## TOMM22 Mitochondrial import receptor subunit TOM22 homolog, Equus caballus

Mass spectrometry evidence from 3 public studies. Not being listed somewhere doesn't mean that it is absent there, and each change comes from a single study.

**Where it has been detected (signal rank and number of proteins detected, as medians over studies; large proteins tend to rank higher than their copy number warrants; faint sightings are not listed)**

left ventricle  #1000 of 4500 (1 study)
right atrium  #1200 of 4800 (1 study)
right ventricle  #1300 of 4600 (1 study)
left atrium  #1700 of 4500 (1 study)
deep digital flexor tendon  #2200 of 3900 (1 study)
myofibroblasts  #2100 of 3200 (1 study)
superficial digital flexor tendon  #2500 of 4600 (1 study)
common digital extensor tendon  #2600 of 3800 (1 study)